## USP5 (Ubiquitin carboxyl-terminal hydrolase), Felis catus [M3W1X0]

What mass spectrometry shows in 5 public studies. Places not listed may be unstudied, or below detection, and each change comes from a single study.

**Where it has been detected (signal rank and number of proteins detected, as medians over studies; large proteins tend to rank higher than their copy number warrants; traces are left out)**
- renal cortex | #87 of 2600 (1 study)
- renal medulla | #98 of 2400 (1 study)
- oocytes | #670 of 3200 (1 study)
- heart | #330 of 530 (1 study)
- skeletal muscle | #990 of 2100 (1 study)
- connective tissue | #960 of 1800 (1 study)
- blood serum | #940 of 1600 (1 study)